Mus musculus Arhgef25 (Rho guanine nucleotide exchange factor 25)

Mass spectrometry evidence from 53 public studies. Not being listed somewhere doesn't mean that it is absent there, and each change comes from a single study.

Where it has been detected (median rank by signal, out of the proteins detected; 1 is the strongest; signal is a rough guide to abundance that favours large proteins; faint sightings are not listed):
- fibroblasts | rank 2800 of 7900 (1 study)
- thoracic aorta | rank 2900 of 7900 (1 study)
- striatum | rank 3000 of 7800 (1 study)
- 3T3-L1 adipocytes | rank 2100 of 3000 (1 study)
- calvarial osteoblasts | rank 2800 of 4800 (1 study)
- embryonic fibroblasts | rank 3500 of 6900 (11 studies, middle half 3000 to 4300)
- glomerulus | rank 3400 of 6300 (1 study)
- tenocytes | rank 3700 of 6200 (1 study)
- cortex | rank 3900 of 6700 (1 study)
- B16-F10 cells | rank 4200 of 7400 (1 study)
- brain | rank 3700 of 5800 (3 studies, 2600 to 5200)
- hippocampal neurons | rank 4300 of 8000 (1 study)
- muscle stem cells | rank 3700 of 5900 (2 studies, 3000 to 4400)
- skin fibroblasts | rank 3600 of 5400 (1 study)
- γδT17 cells | rank 3900 of 6100 (1 study)
- hippocampus | rank 4300 of 7000 (6 studies, 2600 to 4900)
- embryo head | rank 4500 of 7400 (1 study)
- lung | rank 4700 of 7500 (4 studies, 4000 to 5600)
- glomeruli | rank 5500 of 9700 (1 study)
- colon | rank 5500 of 9400 (2 studies, 5400 to 5600)
- C2C12 cells | rank 4900 of 7200 (1 study)
- sciatic nerve | rank 4900 of 7100 (2 studies)

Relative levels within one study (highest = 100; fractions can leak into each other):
- dorsal spinal cord 100, sciatic nerve 50, dorsal root ganglion 34, paw skin 25

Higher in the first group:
- C2C12 mouse myoblast cell lysates | Igf2 GGCT motif deletion vs wild type | 1.8x

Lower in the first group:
- decellularized extracellular matrix of colon from mice | DSS colitis day 38 vs healthy | 2.4x (n=5)
- decellularized extracellular matrix of colon from mice | DSS colitis day 80 vs healthy | 2.2x (n=5)
- mouse embryonic fibroblasts and early iPSC colonies during reprogramming with Yamanaka factors | CYLD-deficient vs wild-type, day 4 of reprogramming | 2.1x (n=3)
- mouse MBEC4 brain microvascular endothelial cells | low arginine vs normal arginine medium, both with DMSO | 1.9x (n=3)
- mouse MBEC4 brain microvascular endothelial cells | low arginine vs normal arginine medium, both with GCN2iB | 1.7x (n=3)
- allograft tumors of mouse melanoma cells grown in C57BL/6 mice | Ndufs4 knockout vs non-targeting control | 1.4x (n=4)
- cultured NG2-positive pericytes from mouse skin | siRNA knockdown vs negative control siRNA | 2.2x (n=3)
- back skin of adult mice | imiquimod with vehicle gel vs vehicle gel only | 1.9x (n=6)
- spleen of C57BL/6J mice | 4 weeks vs 1 week of age | 2x (n=10)

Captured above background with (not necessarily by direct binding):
- ChIP pull-downs of crosslinked chromatin from mouse R1E embryonic stem cells | TRF2 ChIP vs IgG ChIP | quantified only in TRF2 ChIP (n=4)

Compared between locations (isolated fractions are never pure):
- Mus musculus | dorsal spinal cord vs dorsal root ganglia | 2.9x higher (n=6)

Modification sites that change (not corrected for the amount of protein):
- S540 phosphorylation (Q9CWR0): mouse NIH3T3 cell clones stably expressing human Erk1 | day 3 vs day 1 after plating, Erk1 R84H | 3x lower (n=3)
- S540 phosphorylation (Q9CWR0): mouse NIH3T3 cell clones stably expressing human Erk1 | day 3 vs day 1 after plating, Erk1 R84S | 2.4x lower (n=3)